KLCR2 (Protein KINESIN LIGHT CHAIN-RELATED 2), Arabidopsis thaliana

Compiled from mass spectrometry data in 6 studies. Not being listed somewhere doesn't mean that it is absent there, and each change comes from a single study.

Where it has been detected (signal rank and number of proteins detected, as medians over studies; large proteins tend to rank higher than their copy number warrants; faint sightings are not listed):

leaf | rank 1600 of 2800 (2 studies, 1200 to 2100)
whole plant | rank 3800 of 10000 (1 study)

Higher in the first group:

whole seedlings of Arabidopsis thaliana Col-0 grown 3 days in the dark | 96 h white light vs 0 h (etiolated) | 9.2× (n=3)

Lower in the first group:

Arabidopsis thaliana Col-0 plants | carbon starvation vs control with carbon | 1.9× (n=4)
Arabidopsis thaliana plants | carbon starvation vs control with carbon, in atg5 knockout | 3× (n=4)
Arabidopsis thaliana plants | carbon starvation vs control with carbon, in atg7 knockout | 6.9× (n=4)
Arabidopsis thaliana plants | carbon starvation vs control with carbon, in atg8 nine-gene mutant | 3.5× (n=4)

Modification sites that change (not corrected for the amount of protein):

K173 ubiquitination (K-ε-GG) (Q9LII8): 10-day-old Arabidopsis thaliana seedlings | dexamethasone (10 µM, 6 h, VND7 induction) vs mock, in VND7-VP16-GR line | quantified only in VND7 DEX (n=4)